Title: TENA_E – Bifunctional TENA-E protein, Arabidopsis thaliana

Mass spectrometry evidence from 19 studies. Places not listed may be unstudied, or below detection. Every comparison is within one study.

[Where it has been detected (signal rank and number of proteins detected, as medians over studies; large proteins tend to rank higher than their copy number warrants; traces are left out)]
- seed; rank 710 of 1400 (3 studies, 500 to 720)
- dry seed; rank 1100 of 2800 (1 study)
- root; rank 1900 of 7100 (4 studies, 520 to 2200)
- leaf epidermis (Arabidopsis thaliana with Fusarium graminearum); rank 1900 of 3600 (1 study)
- seedling; rank 2300 of 5200 (6 studies, 1900 to 3300)
- leaf epidermis; rank 2000 of 3700 (1 study)
- cell suspension culture; rank 2500 of 4800 (1 study)
- shoot; rank 3100 of 6100 (2 studies, 2400 to 3800)
- whole plant; rank 4100 of 7700 (2 studies, 2900 to 5400)

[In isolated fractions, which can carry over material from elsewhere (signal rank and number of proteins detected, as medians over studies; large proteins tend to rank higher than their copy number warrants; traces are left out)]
- seed, monosomes; rank 1700 of 6300 (1 study)

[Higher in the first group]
- 12-day-old Arabidopsis thaliana seedlings | snap33-1 mutant vs wild type | 2.7-fold (n=3)
- 8-day-old dark-grown seedlings of Arabidopsis thaliana | lon1-1 mutant vs wild type Col-0 | 1.5-fold (n=3)
- Arabidopsis thaliana Col-0 plants | nitrogen starvation vs control with nitrogen | 1.7-fold (n=4)
- Arabidopsis thaliana plants | nitrogen starvation vs control with nitrogen, in atg5 knockout | 2.3-fold (n=4)
- Arabidopsis thaliana plants | nitrogen starvation vs control with nitrogen, in atg7 knockout | 2-fold (n=4)
- Arabidopsis thaliana plants | nitrogen starvation vs control with nitrogen, in atg8 nine-gene mutant | 1.9-fold (n=4)

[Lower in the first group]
- seeds of Arabidopsis thaliana accession Col-0 | imbibed (48 h) vs freshly harvested seeds, polysomal fraction | 4.8-fold (n=3)
- whole seedlings of Arabidopsis thaliana Col-0 grown 3 days in the dark | 72 h white light vs 0 h (etiolated) | 2.5-fold (n=3)
- whole seedlings of Arabidopsis thaliana Col-0 grown 3 days in the dark | 96 h white light vs 0 h (etiolated) | 3.8-fold (n=3)